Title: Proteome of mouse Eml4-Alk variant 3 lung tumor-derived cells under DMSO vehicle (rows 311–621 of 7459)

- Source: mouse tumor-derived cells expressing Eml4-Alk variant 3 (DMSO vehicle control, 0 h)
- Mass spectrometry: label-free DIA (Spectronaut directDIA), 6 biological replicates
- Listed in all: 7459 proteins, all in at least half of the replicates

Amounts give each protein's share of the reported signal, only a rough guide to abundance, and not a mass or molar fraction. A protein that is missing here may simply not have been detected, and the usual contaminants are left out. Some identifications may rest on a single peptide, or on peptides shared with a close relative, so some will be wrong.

- Caprin1, Caprin-1 | 510 ppm
- Capzb, F-actin-capping protein subunit beta | 500 ppm
- Aco2, Aconitate hydratase, mitochondrial | 500 ppm
- Srsf7, Serine/arginine-rich splicing factor 7 | 500 ppm
- Aars1, Alanine--tRNA ligase, cytoplasmic | 500 ppm
- Hsd17b10, 17beta-hydroxysteroid dehydrogenase type 10/short chain L-3-hydroxyacyl-CoA dehydrogenase | 500 ppm
- Psma6, Proteasome subunit alpha type-6 | 490 ppm
- Fkbp4, Peptidyl-prolyl cis-trans isomerase FKBP4 | 490 ppm
- Nap1l1, Nucleosome assembly protein 1-like 1 | 490 ppm
- Mcm3, DNA replication licensing factor MCM3 | 490 ppm
- Mapk1, Mitogen-activated protein kinase 1 | 490 ppm
- Psma4, Proteasome subunit alpha type-4 | 490 ppm
- Got1, Aspartate aminotransferase, cytoplasmic | 490 ppm
- Atp5c1, ATP synthase subunit gamma | 480 ppm
- Psmb6, Proteasome subunit beta type-6 | 480 ppm
- Gnb2, Guanine nucleotide-binding protein G(I)/G(S)/G(T) subunit beta-2 | 480 ppm
- Pa2g4, Proliferation-associated protein 2G4 | 480 ppm
- Cdc37, Hsp90 co-chaperone Cdc37 | 480 ppm
- Actr3, Actin-related protein 3 | 480 ppm
- Hnrnpl, Heterogeneous nuclear ribonucleoprotein L | 480 ppm
- Tacc2, Transforming acidic coiled-coil-containing protein 2 | 480 ppm
- Uhrf1, E3 ubiquitin-protein ligase UHRF1 | 480 ppm
- Nudc, Nuclear migration protein nudC | 480 ppm
- Slc12a2, Solute carrier family 12 member 2 | 470 ppm
- Ube2d2, Ubiquitin-conjugating enzyme E2 D2 | 470 ppm
- Nars1, Asparagine--tRNA ligase, cytoplasmic | 470 ppm
- Fus, RNA-binding protein FUS | 470 ppm
- Ugdh, UDP-glucose 6-dehydrogenase | 470 ppm
- Rbm39, RNA-binding protein 39 | 460 ppm
- Smc1a, Structural maintenance of chromosomes protein 1A | 460 ppm
- Gsta4, Glutathione S-transferase A4 | 460 ppm
- Psmc3, 26S proteasome regulatory subunit 6A | 460 ppm
- Rps24, Small ribosomal subunit protein eS24 | 460 ppm
- Serbp1, SERPINE1 mRNA-binding protein 1 | 450 ppm
- Elavl1, ELAV-like protein 1 | 450 ppm
- Iars1, Isoleucine--tRNA ligase, cytoplasmic | 450 ppm
- Myof, Myoferlin | 450 ppm
- Impa1, Inositol-1-monophosphatase | 450 ppm
- Nedd4, E3 ubiquitin-protein ligase NEDD4 | 450 ppm
- Eif3b, Eukaryotic translation initiation factor 3 subunit B | 450 ppm
- Eif4g1, Eukaryotic translation initiation factor 4 gamma 1 | 450 ppm
- Myl12b, Myosin regulatory light chain 12B | 450 ppm
- Cct5, T-complex protein 1 subunit epsilon | 450 ppm
- Srsf2, Serine/arginine-rich splicing factor 2 | 450 ppm
- Vdac2, Non-selective voltage-gated ion channel VDAC2 | 450 ppm
- Actn1, Alpha-actinin-1 | 450 ppm
- Cox4i1, Cytochrome c oxidase subunit 4 isoform 1, mitochondrial | 450 ppm
- Rbmx, RNA-binding motif protein, X chromosome | 440 ppm
- Psma5, Proteasome subunit alpha type-5 | 440 ppm
- Atp5mf, ATP synthase F(0) complex subunit f, mitochondrial | 440 ppm
- Hnrnpc, Heterogeneous nuclear ribonucleoproteins C1/C2 | 440 ppm
- Ssb, Lupus La protein homolog | 440 ppm
- Rpn1, Dolichyl-diphosphooligosaccharide--protein glycosyltransferase subunit 1 | 440 ppm
- Gsta1, Glutathione S-transferase A1 | 440 ppm
- Taldo1, Transaldolase | 440 ppm
- Rap1b, Ras-related protein Rap-1b | 440 ppm
- Ywhaq, 14-3-3 protein theta | 430 ppm
- Snd1, Staphylococcal nuclease domain-containing protein 1 | 430 ppm
- Abce1, ATP-binding cassette sub-family E member 1 | 430 ppm
- Prune2, Protein prune homolog 2 | 430 ppm
- Ezr, Ezrin | 430 ppm
- Eprs1, Bifunctional glutamate/proline--tRNA ligase | 430 ppm
- Eif3e, Eukaryotic translation initiation factor 3 subunit E | 430 ppm
- Fubp1, Far upstream element-binding protein 1 | 430 ppm
- Hdgf, Hepatoma-derived growth factor | 420 ppm
- Lsm3, U6 snRNA-associated Sm-like protein LSm3 | 420 ppm
- Prkcsh, Glucosidase 2 subunit beta | 420 ppm
- Uqcrc1, Cytochrome b-c1 complex subunit 1, mitochondrial | 420 ppm
- Ube2d2b, Ubiquitin-conjugating enzyme E2 D2B | 420 ppm
- Psma3, Proteasome subunit alpha type-3 | 420 ppm
- Capza1, F-actin-capping protein subunit alpha-1 | 420 ppm
- Eif4a3, Eukaryotic initiation factor 4A-III | 420 ppm
- Hdlbp, Vigilin | 420 ppm
- Hnrnpd, Heterogeneous nuclear ribonucleoprotein D0 | 420 ppm
- Sf3b1, Splicing factor 3B subunit 1 | 420 ppm
- Cndp2, Cytosolic non-specific dipeptidase | 420 ppm
- Dars1, Aspartate--tRNA ligase, cytoplasmic | 410 ppm
- Lars1, Leucine--tRNA ligase, cytoplasmic | 410 ppm
- Erh, Enhancer of rudimentary homolog | 410 ppm
- Hspa4l, Heat shock 70 kDa protein 4L | 410 ppm
- Cbx3, Chromobox protein homolog 3 | 410 ppm
- Csde1, Cold shock domain-containing protein E1 | 410 ppm
- Eif3c, Eukaryotic translation initiation factor 3 subunit C | 410 ppm
- Ddost, Dolichyl-diphosphooligosaccharide--protein glycosyltransferase 48 kDa subunit | 410 ppm
- Cse1l, Exportin-2 | 410 ppm
- Eif2s2, Eukaryotic translation initiation factor 2 subunit 2 | 410 ppm
- Hmga1, High mobility group protein HMG-I/HMG-Y | 400 ppm
- Psmd13, 26S proteasome non-ATPase regulatory subunit 13 | 400 ppm
- Rpl32, Large ribosomal subunit protein eL32 | 400 ppm
- Psmb7, Proteasome subunit beta type-7 | 400 ppm
- Naa15, N-alpha-acetyltransferase 15, NatA auxiliary subunit | 400 ppm
- Rnps1, RNA-binding protein with serine-rich domain 1 | 400 ppm
- Idh2, Isocitrate dehydrogenase [NADP], mitochondrial | 400 ppm
- Gtf3c4, General transcription factor 3C polypeptide 4 | 390 ppm
- Top1, DNA topoisomerase 1 | 390 ppm
- Capg, Macrophage-capping protein | 390 ppm
- Psmc1, 26S proteasome regulatory subunit 4 | 390 ppm
- Eif3a, Eukaryotic translation initiation factor 3 subunit A | 390 ppm
- Erp29, Endoplasmic reticulum resident protein 29 | 390 ppm
- Ppp2ca, Serine/threonine-protein phosphatase 2A catalytic subunit alpha isoform | 390 ppm
- Niban2, Protein Niban 2 | 390 ppm
- Tufm, Elongation factor Tu, mitochondrial | 380 ppm
- Vat1, Synaptic vesicle membrane protein VAT-1 homolog | 380 ppm
- Cmpk1, UMP-CMP kinase | 380 ppm
- Ppp2r5d, Serine/threonine-protein phosphatase 2A 56 kDa regulatory subunit | 380 ppm
- Vdac1, Voltage-dependent anion-selective channel protein 1 | 380 ppm
- Ywhag, 14-3-3 protein gamma | 370 ppm
- Sumo3, Small ubiquitin-related modifier 3 | 370 ppm
- Copa, Coatomer subunit alpha | 370 ppm
- Gdi2, Rab GDP dissociation inhibitor beta | 370 ppm
- Atp5po, ATP synthase peripheral stalk subunit OSCP, mitochondrial | 370 ppm
- Plk1, Serine/threonine-protein kinase PLK1 | 370 ppm
- Dhx9, RNA helicase | 370 ppm
- Ppa1, Inorganic pyrophosphatase | 370 ppm
- Glud1, Glutamate dehydrogenase 1, mitochondrial | 370 ppm
- Asns, Asparagine synthetase [glutamine-hydrolyzing] | 370 ppm
- Eif2s1, Eukaryotic translation initiation factor 2 subunit 1 | 370 ppm
- Rhoc, Rho-related GTP-binding protein RhoC | 360 ppm
- Cstb, Cystatin-B | 360 ppm
- Gpi, Glucose-6-phosphate isomerase | 360 ppm
- Marchf5, E3 ubiquitin-protein ligase MARCHF5 | 360 ppm
- Ddx3x, ATP-dependent RNA helicase DDX3X | 360 ppm
- Dync1h1, Cytoplasmic dynein 1 heavy chain 1 | 360 ppm
- Eif4e, Eukaryotic translation initiation factor 4E | 360 ppm
- Tuba4a, Tubulin alpha-4A chain | 350 ppm
- Lasp1, LIM and SH3 domain protein 1 | 350 ppm
- Ppp4r3b, Serine/threonine-protein phosphatase 4 regulatory subunit 3B | 350 ppm
- Tardbp, TAR DNA-binding protein 43 | 350 ppm
- Pdcd6ip, Programmed cell death 6-interacting protein | 350 ppm
- Khsrp, Far upstream element-binding protein 2 | 350 ppm
- Rpl10, Large ribosomal subunit protein uL16 | 350 ppm
- B3glct, Beta-1,3-glucosyltransferase | 350 ppm
- Acly, ATP-citrate synthase | 350 ppm
- Dhx15, ATP-dependent RNA helicase DHX15 | 340 ppm
- Anp32a, Acidic leucine-rich nuclear phosphoprotein 32 family member A | 340 ppm
- Arhgap1, Rho GTPase-activating protein 1 | 340 ppm
- Snrpe, Small nuclear ribonucleoprotein E | 340 ppm
- Tln1, Talin-1 | 340 ppm
- Txndc5, Thioredoxin domain-containing protein 5 | 340 ppm
- Txnrd1, Thioredoxin reductase 1, cytoplasmic | 340 ppm
- Cox5b, Cytochrome c oxidase subunit 5B, mitochondrial | 340 ppm
- Rab7a, Ras-related protein Rab-7a | 340 ppm
- Ddb1, DNA damage-binding protein 1 | 340 ppm
- Nono, Non-POU domain-containing octamer-binding protein | 340 ppm
- Hnrnph1, Heterogeneous nuclear ribonucleoprotein H | 340 ppm
- Srrm2, Serine/arginine repetitive matrix protein 2 | 340 ppm
- Sars1, Serine--tRNA ligase, cytoplasmic | 330 ppm
- Hnrnph2, Heterogeneous nuclear ribonucleoprotein H2 | 330 ppm
- Capn2, Calpain-2 catalytic subunit | 330 ppm
- Mat2a, S-adenosylmethionine synthase isoform type-2 | 330 ppm
- Ruvbl1, RuvB-like 1 | 330 ppm
- Magoh, Protein mago nashi homolog | 330 ppm
- Ndufs1, NADH-ubiquinone oxidoreductase 75 kDa subunit, mitochondrial | 330 ppm
- Sri, Sorcin | 330 ppm
- Lamp1, Lysosome-associated membrane glycoprotein 1 | 330 ppm
- Kpna2, Importin subunit alpha-1 | 330 ppm
- Isyna1, Inositol-3-phosphate synthase 1 | 330 ppm
- Cdc42, Cell division control protein 42 homolog | 330 ppm
- Gsto1, Glutathione S-transferase omega-1 | 330 ppm
- Ahsa1, Activator of 90 kDa heat shock protein ATPase homolog 1 | 320 ppm
- Bub3, Mitotic checkpoint protein BUB3 | 320 ppm
- Hspa1a, Heat shock 70 kDa protein 1A | 320 ppm
- Calu, Calumenin | 320 ppm
- Rabl3, Rab-like protein 3 | 320 ppm
- Rps10, Small ribosomal subunit protein eS10 | 320 ppm
- Ctsd, Cathepsin D | 320 ppm
- Septin7, Septin-7 | 320 ppm
- Fxr1, RNA-binding protein FXR1 | 320 ppm
- Hsd17b4, Peroxisomal multifunctional enzyme type 2 | 320 ppm
- Psmd14, 26S proteasome non-ATPase regulatory subunit 14 | 320 ppm
- Nherf1, Na(+)/H(+) exchange regulatory cofactor NHE-RF1 | 320 ppm
- Macroh2a1, Core histone macro-H2A.1 | 320 ppm
- Ewsr1, RNA-binding protein EWS | 320 ppm
- Psmb5, Proteasome subunit beta type-5 | 310 ppm
- Mcm2, DNA replication licensing factor MCM2 | 310 ppm
- Lpar1, Lysophosphatidic acid receptor 1 | 310 ppm
- Prpf8, Pre-mRNA-processing-splicing factor 8 | 310 ppm
- Hprt1, Hypoxanthine-guanine phosphoribosyltransferase | 310 ppm
- Srrt, Serrate RNA effector molecule homolog | 310 ppm
- Cnih4, Protein cornichon homolog 4 | 310 ppm
- Larp4, La-related protein 4 | 310 ppm
- Acadm, Medium-chain specific acyl-CoA dehydrogenase, mitochondrial | 300 ppm
- Nasp, Nuclear autoantigenic sperm protein | 300 ppm
- Api5, Apoptosis inhibitor 5 | 300 ppm
- Anxa8, Annexin A8 | 300 ppm
- Matr3, Matrin-3 | 300 ppm
- Acot7, Cytosolic acyl coenzyme A thioester hydrolase | 300 ppm
- Uap1l1, UDP-N-acetylhexosamine pyrophosphorylase-like protein 1 | 300 ppm
- Upf1, Regulator of nonsense transcripts 1 | 300 ppm
- Mcm7, DNA replication licensing factor MCM7 | 300 ppm
- Galk1, Galactokinase | 300 ppm
- Rrbp1, Ribosome-binding protein 1 | 300 ppm
- Ddx3y, ATP-dependent RNA helicase DDX3Y | 300 ppm
- Prps1, Ribose-phosphate pyrophosphokinase 1 | 300 ppm
- Psmc6, 26S proteasome regulatory subunit 10B | 300 ppm
- Me1, NADP-dependent malic enzyme | 300 ppm
- Rars1, Arginine--tRNA ligase, cytoplasmic | 300 ppm
- Cdk1, Cyclin-dependent kinase 1 | 300 ppm
- Rab5c, Ras-related protein Rab-5C | 300 ppm
- Lmnb1, Lamin-B1 | 300 ppm
- Ddx17, Probable ATP-dependent RNA helicase DDX17 | 300 ppm
- Eif3k, Eukaryotic translation initiation factor 3 subunit K | 290 ppm
- Sar1a, GTP-binding protein SAR1a | 290 ppm
- Ddx21, Nucleolar RNA helicase 2 | 290 ppm
- Ssr1, Translocon-associated protein subunit alpha | 290 ppm
- Sptan1, Spectrin alpha chain, non-erythrocytic 1 | 290 ppm
- Ddx19a, ATP-dependent RNA helicase DDX19A | 290 ppm
- Elob, Elongin-B | 290 ppm
- Anp32e, Acidic leucine-rich nuclear phosphoprotein 32 family member E | 290 ppm
- B3gat3, Galactosylgalactosylxylosylprotein 3-beta-glucuronosyltransferase 3 | 290 ppm
- Rnh1, Ribonuclease inhibitor | 290 ppm
- Atp5mg, ATP synthase F(0) complex subunit g, mitochondrial | 290 ppm
- Ppp1ca, Serine/threonine-protein phosphatase PP1-alpha catalytic subunit | 290 ppm
- Idh3a, Isocitrate dehydrogenase [NAD] subunit alpha, mitochondrial | 290 ppm
- Rcc2, Protein RCC2 | 290 ppm
- Cacybp, Calcyclin-binding protein | 290 ppm
- Nap1l4, Nucleosome assembly protein 1-like 4 | 290 ppm
- Rpn2, Dolichyl-diphosphooligosaccharide--protein glycosyltransferase subunit 2 | 290 ppm
- Pfas, Phosphoribosylformylglycinamidine synthase | 290 ppm
- G6pdx, Glucose-6-phosphate 1-dehydrogenase X | 290 ppm
- Cnn3, Calponin-3 | 290 ppm
- Alyref, THO complex subunit 4 | 290 ppm
- Ppib, Peptidyl-prolyl cis-trans isomerase B | 290 ppm
- Psmd2, 26S proteasome non-ATPase regulatory subunit 2 | 290 ppm
- Eif2a, Eukaryotic translation initiation factor 2A | 290 ppm
- Lrpprc, Leucine-rich PPR motif-containing protein, mitochondrial | 290 ppm
- Hk1, Hexokinase-1 | 290 ppm
- Adsl, Adenylosuccinate lyase | 290 ppm
- Snrpa1, U2 small nuclear ribonucleoprotein A' | 280 ppm
- Psmd7, 26S proteasome non-ATPase regulatory subunit 7 | 280 ppm
- Kars1, Lysine--tRNA ligase | 280 ppm
- Ube2o, (E3-independent) E2 ubiquitin-conjugating enzyme UBE2O | 280 ppm
- Farsa, Phenylalanine--tRNA ligase alpha subunit | 280 ppm
- Psmd1, 26S proteasome non-ATPase regulatory subunit 1 | 280 ppm
- Akr1b10, Aldo-keto reductase family 1, member B10 (aldose reductase) | 280 ppm
- Mtdh, Protein LYRIC | 280 ppm
- Pacsin2, Protein kinase C and casein kinase substrate in neurons protein 2 | 280 ppm
- Rad23b, UV excision repair protein RAD23 homolog B | 280 ppm
- Sf3b2, Splicing factor 3B subunit 2 | 280 ppm
- Lonp1, Lon protease homolog, mitochondrial | 280 ppm
- Pxk, PX domain-containing protein kinase-like protein | 280 ppm
- Hmgb2, High mobility group protein B2 | 280 ppm
- Copz1, Coatomer subunit zeta-1 | 280 ppm
- Gart, Trifunctional purine biosynthetic protein adenosine-3 | 280 ppm
- Nup93, Nuclear pore complex protein Nup93 | 280 ppm
- S100a11, Protein S100-A11 | 280 ppm
- Capns1, Calpain small subunit 1 | 280 ppm
- Dpysl2, Dihydropyrimidinase-related protein 2 | 280 ppm
- Etfb, Electron transfer flavoprotein subunit beta | 280 ppm
- Vps35, Vacuolar protein sorting-associated protein 35 | 280 ppm
- Usp14, Ubiquitin carboxyl-terminal hydrolase 14 | 280 ppm
- Ube2m, NEDD8-conjugating enzyme Ubc12 | 280 ppm
- Farsb, Phenylalanine--tRNA ligase beta subunit | 280 ppm
- Tars1, Threonine--tRNA ligase 1, cytoplasmic | 280 ppm
- Haus4, HAUS augmin-like complex subunit 4 | 280 ppm
- Akr1a1, Aldo-keto reductase family 1 member A1 | 270 ppm
- Ipo4, Importin-4 | 270 ppm
- Ubqln2, Ubiquilin-2 | 270 ppm
- Ywhah, 14-3-3 protein eta | 270 ppm
- Ube2k, Ubiquitin-conjugating enzyme E2 K | 270 ppm
- Pafah1b3, Platelet-activating factor acetylhydrolase IB subunit alpha1 | 270 ppm
- Prdx5, Peroxiredoxin-5, mitochondrial | 270 ppm
- Psmb4, Proteasome subunit beta type-4 | 270 ppm
- Hadhb, Trifunctional enzyme subunit beta, mitochondrial | 270 ppm
- Eif3l, Eukaryotic translation initiation factor 3 subunit L | 270 ppm
- Eif5b, Eukaryotic translation initiation factor 5B | 270 ppm
- Pdhb, Pyruvate dehydrogenase E1 component subunit beta, mitochondrial | 270 ppm
- Psmc4, 26S proteasome regulatory subunit 6B | 270 ppm
- Ctnnd1, Catenin delta-1 | 270 ppm
- Etfa, Electron transfer flavoprotein subunit alpha, mitochondrial | 270 ppm
- Nsd2, Histone-lysine N-methyltransferase NSD2 | 270 ppm
- Eif3i, Eukaryotic translation initiation factor 3 subunit I | 270 ppm
- Ganab, Neutral alpha-glucosidase AB | 270 ppm
- Aldh9a1, 4-trimethylaminobutyraldehyde dehydrogenase | 270 ppm
- Nsfl1c, NSFL1 cofactor p47 | 270 ppm
- Anxa4, Annexin A4 | 270 ppm
- Top2a, DNA topoisomerase 2-alpha | 260 ppm
- C1qbp, Complement component 1 Q subcomponent-binding protein, mitochondrial | 260 ppm
- Itpa, Inosine triphosphate pyrophosphatase | 260 ppm
- Myef2, Myelin expression factor 2 | 260 ppm
- Hmga2, High mobility group protein HMGI-C | 260 ppm
- Abcf1, ATP-binding cassette sub-family F member 1 | 260 ppm
- Mapre3, Microtubule-associated protein RP/EB family member 3 | 260 ppm
- Etf1, Eukaryotic peptide chain release factor subunit 1 | 260 ppm
- Cyb5b, Cytochrome b5 type B | 260 ppm
- Bzw1, eIF5-mimic protein 2 | 260 ppm
- Gars1, Glycine--tRNA ligase | 260 ppm
- Nampt, Nicotinamide phosphoribosyltransferase | 260 ppm
- Adh5, Alcohol dehydrogenase class-3 | 260 ppm
- Dlst, Dihydrolipoyllysine-residue succinyltransferase component of 2-oxoglutarate dehydrogenase complex, mitochondrial | 260 ppm
- Ipo9, Importin-9 | 260 ppm
- Hars1, Histidine--tRNA ligase, cytoplasmic | 250 ppm
- Ipo5, Importin-5 | 250 ppm
- Hk2, Hexokinase-2 | 250 ppm
- Ssr4, Translocon-associated protein subunit delta | 250 ppm
- Eif3f, Eukaryotic translation initiation factor 3 subunit F | 250 ppm
- Copg1, Coatomer subunit gamma-1 | 250 ppm
- Sdha, Succinate dehydrogenase [ubiquinone] flavoprotein subunit, mitochondrial | 250 ppm
- Tpp2, Tripeptidyl-peptidase 2 | 250 ppm
- Cyb5r3, NADH-cytochrome b5 reductase 3 | 250 ppm
- Cdh17, Cadherin-17 | 250 ppm
- Ptges3, Prostaglandin E synthase 3 | 250 ppm
- Hyou1, Hypoxia up-regulated protein 1 | 250 ppm
- Arpc1b, Actin-related protein 2/3 complex subunit 1B | 250 ppm
- Sh3bgrl, Adapter Sh3bgrl | 250 ppm
- Mars1, Methionine--tRNA ligase, cytoplasmic | 250 ppm
- Tubb6, Tubulin beta-6 chain | 240 ppm
- Yars1, Tyrosine--tRNA ligase, cytoplasmic | 240 ppm
- Psmd3, 26S proteasome non-ATPase regulatory subunit 3 | 240 ppm
- Rbm14, RNA-binding protein 14 | 240 ppm
- Atp5pd, ATP synthase peripheral stalk subunit d, mitochondrial | 240 ppm